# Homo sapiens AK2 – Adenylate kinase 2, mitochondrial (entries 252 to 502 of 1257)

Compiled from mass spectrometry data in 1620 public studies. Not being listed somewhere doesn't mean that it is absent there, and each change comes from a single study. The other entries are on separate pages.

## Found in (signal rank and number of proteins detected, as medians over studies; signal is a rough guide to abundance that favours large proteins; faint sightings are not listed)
- HMC3 cells — rank 520 of 8100 (2 studies, 340 to 710)
- liver metastasis — rank 490 of 7000 (1 study)
- regulatory T cells — rank 320 of 3100 (1 study)
- RD cells — rank 510 of 7700 (2 studies, 300 to 730)
- H4 neuroglioma cells — rank 340 of 3500 (1 study)
- SK-N-BE(2)-C cells — rank 400 of 4700 (1 study)
- skin organoid epidermis — rank 500 of 7100 (1 study)
- MKL-1 cells (Homo sapiens with Merkel cell polyomavirus) — rank 370 of 3900 (1 study)
- 92-1 cells — rank 320 of 2900 (1 study)
- ovarian tumor — rank 510 of 7300 (3 studies, 380 to 520)
- 293T cells — rank 430 of 5400 (2 studies, 230 to 630)
- breast cell lines — rank 290 of 2300 (1 study)
- T-REx-293 cells — rank 500 of 7100 (2 studies, 460 to 530)
- AC16 cells — rank 480 of 6500 (2 studies, 400 to 560)
- cancer cell lines — rank 500 of 6900 (2 studies, 280 to 720)
- low-grade serous ovarian carcinoma cell lines — rank 440 of 5500 (1 study)
- tumor-associated macrophages — rank 410 of 4700 (2 studies, 80 to 730)
- ABC-1 cells — rank 340 of 3300 (1 study)
- T2 cells — rank 410 of 4700 (1 study)
- MNT-1 cells — rank 460 of 5800 (2 studies, 360 to 550)
- OCI-Ly1 cells — rank 540 of 7900 (1 study)
- DAOY cells — rank 460 of 5900 (2 studies, 290 to 640)
- BT40 cells — rank 410 of 4600 (1 study)
- JHOC-5 cells — rank 500 of 6900 (2 studies, 420 to 590)
- pericytes — rank 490 of 6500 (1 study)
- LS180 cells — rank 640 of 11000 (1 study)
- GP2d cells — rank 480 of 6200 (1 study)
- heart — rank 320 of 2800 (5 studies, 250 to 670)
- keratinocytes — rank 390 of 4100 (6 studies, 260 to 640)
- adrenal gland — rank 490 of 6300 (3 studies, 320 to 730)
- ES-2 cells — rank 430 of 4800 (1 study)
- LM3 cells — rank 450 of 5300 (1 study)
- LS1034 cells — rank 550 of 7900 (1 study)
- UPMD2 cells — rank 350 of 3200 (1 study)
- 143B cells — rank 420 of 4500 (1 study)
- conventional CD4+ T cells — rank 340 of 3000 (1 study)
- SeAx cells — rank 370 of 3500 (1 study)
- 1BR3-hTERT cells — rank 540 of 7400 (1 study)
- bone marrow plasma cells — rank 440 of 4900 (2 studies, 290 to 590)
- OECM-1 cells — rank 510 of 6700 (1 study)
- C1R cells — rank 300 of 2200 (1 study)
- BT-549 cells — rank 480 of 5900 (4 studies, 280 to 670)
- CuFi-5 cells — rank 380 of 3700 (1 study)
- adipocytes — rank 390 of 3700 (2 studies, 220 to 550)
- patient-derived glioblastoma cells — rank 400 of 4100 (1 study)
- myocardium — rank 340 of 2800 (1 study)
- pancreas — rank 380 of 3600 (6 studies, 290 to 620)
- SK-N-SH cells (Homo sapiens with Severe acute respiratory syndrome coronavirus 2) — rank 430 of 4600 (1 study)
- heart left ventricle — rank 360 of 3100 (5 studies, 300 to 760)
- SCC-25 cells — rank 360 of 3300 (1 study)
- H1299 cells — rank 550 of 7300 (3 studies, 250 to 710)
- liver microtissues — rank 230 of 1300 (1 study)
- tubulointerstitium — rank 230 of 1300 (1 study)
- breast tumor — rank 370 of 3200 (9 studies, middle half 290 to 440)
- BEAS-2B cells — rank 320 of 2500 (3 studies, 170 to 690)
- right atrial appendage — rank 410 of 3900 (1 study)
- SNU-C5 cells (Homo sapiens with Escherichia coli) — rank 620 of 9100 (1 study)
- colorectal tumor — rank 410 of 4000 (5 studies, 290 to 600)
- ReN-derived astrocytes — rank 320 of 2300 (1 study)
- BE(2)-C cells — rank 480 of 5400 (2 studies, 420 to 540)
- bone marrow mesenchymal stromal cells — rank 460 of 4800 (2 studies, 340 to 570)
- HSMM-C3 cells — rank 420 of 4100 (1 study)
- granulosa cells — rank 410 of 4000 (4 studies, 280 to 850)
- naive pluripotent stem cells — rank 430 of 4300 (1 study)
- AsPC-1 cells — rank 420 of 4000 (3 studies, 250 to 680)
- iPSC-derived podocytes — rank 390 of 3400 (1 study)
- HaCaT cells (Homo sapiens with Human alphaherpesvirus 1) — rank 500 of 5800 (1 study)
- coronary artery endothelial cells — rank 420 of 3900 (4 studies, 310 to 960)
- PeTa cells — rank 400 of 3700 (1 study)
- NCI-H660 cells — rank 650 of 9500 (1 study)
- gingival crevicular fluid (Homo sapiens with microbial community) — rank 330 of 2500 (1 study)
- DLD-1 cells — rank 440 of 4200 (8 studies, middle half 380 to 550)
- HCA2 fibroblasts — rank 300 of 2000 (1 study)
- chorionic villi — rank 230 of 1100 (2 studies, 210 to 240)
- Caco-2 cells — rank 450 of 4500 (7 studies, 150 to 3000)
- MOLT-16 cells — rank 390 of 3400 (1 study)
- iPSC-derived macrophages — rank 450 of 4500 (4 studies, 370 to 1300)
- telencephalic organoids — rank 520 of 5900 (1 study)
- WM239A cells — rank 570 of 7200 (1 study)
- LNCaP-abl cells — rank 290 of 1900 (1 study)
- activated CD4+ T cells — rank 400 of 3400 (1 study)
- melanoma tumor — rank 350 of 2700 (1 study)
- MIA PaCa-2 cells — rank 490 of 5100 (13 studies, middle half 340 to 610)
- 2102Ep cells — rank 390 of 3200 (1 study)
- retinal pigment epithelium — rank 580 of 7100 (1 study)
- tumor pericytes — rank 510 of 5600 (1 study)
- bladder cancer cell lines — rank 480 of 4900 (1 study)
- CD8+ T cells — rank 330 of 2400 (4 studies, 290 to 430)
- 1321N1 cells — rank 710 of 11000 (1 study)
- platelets — rank 380 of 3100 (7 studies, 280 to 1000)
- SNU-387 cells — rank 550 of 6300 (2 studies, 300 to 790)
- RD cells (Homo sapiens with Enterovirus A71) — rank 350 of 2600 (1 study)
- left ventricle myocardium — rank 360 of 2700 (3 studies, 130 to 520)
- RPE1 cells — rank 380 of 3000 (6 studies, 250 to 820)
- HPAF-II cells — rank 360 of 2700 (3 studies, 140 to 430)
- KCNR cells — rank 650 of 8700 (1 study)
- neural stem cells — rank 640 of 8400 (2 studies, 610 to 670)
- pancreatic islets — rank 480 of 4700 (3 studies, 440 to 580)
- HCT116 cells — rank 500 of 5100 (34 studies, middle half 380 to 650)
- liver spheroids — rank 430 of 3700 (2 studies, 380 to 470)
- iPSC-derived dopaminergic neurons — rank 660 of 8800 (1 study)
- AC16 cells (Homo sapiens with Severe acute respiratory syndrome coronavirus 2) — rank 460 of 4400 (1 study)
- CD3+ T cells — rank 390 of 3100 (1 study)
- HSB-2 cells — rank 400 of 3300 (1 study)
- CCRF-CEM cells — rank 420 of 3600 (1 study)
- hepatocyte spheroids — rank 400 of 3200 (3 studies, 120 to 410)
- MUTZ-3 cells — rank 460 of 4200 (1 study)
- JeKo-1 cells — rank 530 of 5500 (1 study)
- OV81.2 cells — rank 600 of 7200 (1 study)
- U2OS cells — rank 490 of 4800 (20 studies, middle half 420 to 690)
- H4 cells — rank 510 of 5100 (1 study)
- intrahepatic cholangiocarcinoma cell lines — rank 370 of 2700 (1 study)
- LUHMES cells — rank 490 of 4700 (2 studies, 450 to 530)
- epidermis — rank 340 of 2300 (3 studies, 280 to 630)
- SK-HEP-1 cells — rank 430 of 3600 (1 study)
- PANC-1 and stellate cell co-culture — rank 340 of 2200 (1 study)
- SNU-C5 cells — rank 640 of 8000 (1 study)
- A549-ACE2 cells (Homo sapiens with Severe acute respiratory syndrome coronavirus 2) — rank 550 of 5700 (3 studies, 310 to 2100)
- bile duct — rank 490 of 4600 (1 study)
- HT-1080 cells — rank 520 of 5000 (5 studies, 500 to 1100)
- GAMG cells — rank 610 of 7000 (2 studies, 410 to 800)
- HT-29 cells — rank 620 of 7100 (6 studies, 260 to 820)
- KARPAS-45 cells — rank 420 of 3400 (1 study)
- NCI-H292 cells — rank 330 of 2000 (1 study)
- Huh7 cells — rank 620 of 7200 (11 studies, middle half 470 to 820)
- SaOS-2 cells — rank 610 of 7000 (1 study)
- induced regulatory T cells — rank 430 of 3500 (1 study)
- colon organoids — rank 430 of 3300 (3 studies, 290 to 470)
- HUVEC-CS cells — rank 570 of 5900 (1 study)
- OMM2.5 cells — rank 430 of 3400 (1 study)
- IMR-32 cells — rank 420 of 3200 (1 study)
- monocyte-derived mature dendritic cells (Homo sapiens with Human alphaherpesvirus 1) — rank 460 of 3900 (1 study)
- brown adipocytes — rank 410 of 3100 (1 study)
- A549-ACE2 cells — rank 560 of 5700 (3 studies, 300 to 1900)
- 293T cells (Homo sapiens with Severe acute respiratory syndrome coronavirus 2) — rank 650 of 7600 (1 study)
- kidney organoids — rank 460 of 3800 (2 studies, 310 to 620)
- prostate — rank 380 of 2500 (3 studies, 370 to 1000)
- HCC827 cells — rank 500 of 4500 (2 studies, 140 to 870)
- embryonic stem cells — rank 630 of 7100 (6 studies, 390 to 1300)
- EA.hy926 cells — rank 670 of 7900 (2 studies, 640 to 690)
- Burkitt lymphoma tumor — rank 520 of 4900 (1 study)
- monocyte-derived mature dendritic cells — rank 470 of 3900 (1 study)
- SUIT-2 cells — rank 360 of 2300 (2 studies)
- Huh1 cells — rank 580 of 5900 (2 studies, 400 to 760)
- adrenal medulla — rank 370 of 2400 (1 study)
- SK-OV-3 cells — rank 440 of 3400 (6 studies, 38 to 730)
- HBLAK cells — rank 370 of 2400 (1 study)
- lymphoblastoid cells — rank 460 of 3600 (2 studies, 400 to 520)
- A549-ACE2 cells (Homo sapiens with Severe acute respiratory syndrome-related coronavirus) — rank 580 of 5700 (1 study)
- monocyte-derived mature dendritic cells (Homo sapiens with Human alphaherpesvirus 2) — rank 480 of 3900 (1 study)
- esophagus — rank 450 of 3400 (5 studies, 280 to 760)
- T24 cells — rank 510 of 4400 (4 studies, 390 to 600)
- placental villi (Homo sapiens with Zika virus) — rank 430 of 3200 (1 study)
- SNU-423 cells — rank 620 of 6600 (1 study)
- DKFZ-BT66 cells — rank 580 of 5700 (1 study)
- pleura — rank 570 of 5500 (1 study)
- CaOV3 cells — rank 550 of 5000 (1 study)
- iPSC-derived cardiomyocytes — rank 520 of 4600 (8 studies, middle half 460 to 670)
- skin mast cells — rank 420 of 2900 (1 study)
- 2-cell embryo — rank 600 of 6100 (1 study)
- hTERT-BJ-5ta fibroblasts — rank 370 of 2300 (1 study)
- A549 cells (Homo sapiens with Influenza A virus) — rank 650 of 7100 (4 studies, 550 to 920)
- T47D cells — rank 510 of 4300 (8 studies, middle half 470 to 790)
- K029A cells — rank 630 of 6600 (1 study)
- PC-3 cells — rank 600 of 5800 (10 studies, middle half 400 to 700)
- ovarian carcinoma — rank 520 of 4400 (1 study)
- 451Lu cells — rank 500 of 4000 (1 study)
- H1975 cells — rank 430 of 3000 (1 study)
- neuroblastoma cells — rank 310 of 1600 (3 studies, 160 to 1200)
- A1847 cells — rank 520 of 4400 (1 study)
- MDA-MB-435 cells — rank 360 of 2000 (1 study)
- iPSC-derived astrocytes — rank 650 of 6800 (4 studies, 210 to 1300)
- Tig120 fibroblasts — rank 460 of 3500 (1 study)
- HBEC3-KT cells — rank 540 of 4600 (1 study)
- cancer-associated fibroblasts — rank 650 of 6700 (2 studies, 580 to 710)
- decidua — rank 340 of 1900 (1 study)
- glomeruli — rank 490 of 3800 (2 studies, 340 to 640)
- lung microvascular endothelial cells — rank 540 of 4600 (1 study)
- lung — rank 440 of 3100 (11 studies, middle half 330 to 580)
- VM-Cub-1 cells — rank 390 of 2400 (1 study)
- terminal ileum — rank 310 of 1500 (1 study)
- adipose tissue mast cells — rank 440 of 3000 (1 study)
- MKN45 cells — rank 400 of 2400 (1 study)
- placental villi — rank 460 of 3200 (1 study)
- Caki-1 cells — rank 380 of 2200 (3 studies, 260 to 480)
- SK-BR-3 cells — rank 600 of 5600 (3 studies, 440 to 1400)
- LS174T cells — rank 560 of 4700 (2 studies, 500 to 610)
- iPSC-derived midbrain dopaminergic neurons — rank 670 of 6800 (2 studies, 490 to 840)
- iPS cells — rank 470 of 3400 (5 studies, 390 to 1500)
- OVCAR-8 cells — rank 630 of 6000 (3 studies, 430 to 1300)
- HFFF-TERT fibroblasts (Homo sapiens with human cytomegalovirus) — rank 620 of 5800 (1 study)
- SUIT-2.028 cells — rank 340 of 1700 (1 study)
- HCC1937 cells — rank 520 of 4100 (1 study)
- RKO cells — rank 610 of 5600 (8 studies, middle half 300 to 640)
- aortic endothelial cells — rank 640 of 6100 (2 studies, 490 to 790)
- dermal microvascular endothelial cells — rank 670 of 6700 (2 studies, 340 to 1000)
- buccal epithelial cells — rank 170 of 440 (1 study)
- giant cell tumor of bone cells — rank 690 of 7000 (1 study)
- LPS141 cells — rank 670 of 6600 (1 study)
- gingival crevicular fluid — rank 250 of 880 (1 study)
- SCC61 cells — rank 480 of 3300 (1 study)
- hESC-derived organoids — rank 700 of 7200 (1 study)
- germinal vesicle oocytes — rank 650 of 6000 (1 study)
- cholangiocytes — rank 720 of 7500 (1 study)
- iPSC-derived midbrain progenitor cells — rank 680 of 6700 (1 study)
- microglia — rank 710 of 7200 (1 study)
- Panc 10.05 cells — rank 620 of 5500 (1 study)
- gingival fibroblasts (Homo sapiens with Human alphaherpesvirus 1) — rank 600 of 5200 (1 study)
- HUVEC — rank 650 of 6000 (7 studies, 510 to 1500)
- pancreatic tumor — rank 600 of 5100 (4 studies, 430 to 700)
- trophoblast stem cells — rank 610 of 5200 (2 studies, 480 to 730)
- bronchial epithelial cells — rank 510 of 3700 (3 studies, 420 to 720)
- U-87 MG cells — rank 610 of 5200 (4 studies, 470 to 1300)
- Ewing sarcoma xenograft tumors (Homo sapiens with Mus musculus) — rank 630 of 5600 (1 study)
- MAST109 cells — rank 790 of 8700 (1 study)
- SH-SY5Y cells — rank 720 of 7300 (14 studies, middle half 560 to 880)
- A549 cells (Homo sapiens with Influenza B virus) — rank 620 of 5300 (1 study)
- LGG275 astrocytoma cells — rank 620 of 5300 (1 study)
- colon cancer cells — rank 670 of 6100 (1 study)
- A375R cells — rank 640 of 5600 (1 study)
- SU.86.86 cells — rank 760 of 7900 (1 study)
- HaCaT cells — rank 410 of 2300 (10 studies, middle half 380 to 570)
- cardiac organoids — rank 620 of 5200 (2 studies, 470 to 770)
- COR-L24 cells — rank 790 of 8500 (1 study)
- CD8+ T cell clones — rank 460 of 2800 (1 study)
- epithelium overlying fibroblastic foci — rank 430 of 2500 (1 study)
- MDA-MB-415 cells — rank 550 of 4000 (1 study)
- Huh7 cells (Homo sapiens with Severe acute respiratory syndrome coronavirus 2) — rank 660 of 5900 (2 studies, 510 to 820)
- Mast97 cells — rank 810 of 8700 (1 study)
- double-positive cells — rank 660 of 5800 (1 study)
- OKF6/TERT1 cells — rank 560 of 4100 (1 study)
- DU145 cells — rank 680 of 6200 (2 studies, 650 to 710)
- Huh7 cells (Homo sapiens with SARS coronavirus) — rank 700 of 6500 (1 study)
- BLM cells — rank 760 of 7700 (1 study)
- QH cells — rank 520 of 3500 (1 study)
- hCMEC/D3 cells — rank 640 of 5500 (2 studies, 580 to 700)
- SK-N-SH cells — rank 500 of 3300 (1 study)
- H1792 cells — rank 470 of 2900 (1 study)
- Caco-2 cells (Homo sapiens with Severe acute respiratory syndrome coronavirus 2) — rank 620 of 5100 (4 studies, 460 to 1500)
- BT-474 cells — rank 670 of 5800 (4 studies, 580 to 1400)
- craniopharyngioma — rank 530 of 3600 (1 study)
- EGI-1 cells — rank 670 of 5800 (1 study)
- SQ20B cells — rank 500 of 3200 (1 study)
- HPDE cells — rank 440 of 2500 (1 study)
- oral squamous cell carcinoma — rank 600 of 4600 (1 study)
- WaGa cells (Homo sapiens with Merkel cell polyomavirus) — rank 580 of 4200 (1 study)
- CFPAC-1 cells — rank 420 of 2200 (2 studies, 370 to 460)
- dermal lymphatic endothelial cells — rank 610 of 4600 (1 study)
- SCaBER cells — rank 660 of 5400 (1 study)
- skeletal muscle organoids — rank 270 of 920 (1 study)
- monocyte-derived macrophages — rank 560 of 3900 (10 studies, middle half 300 to 650)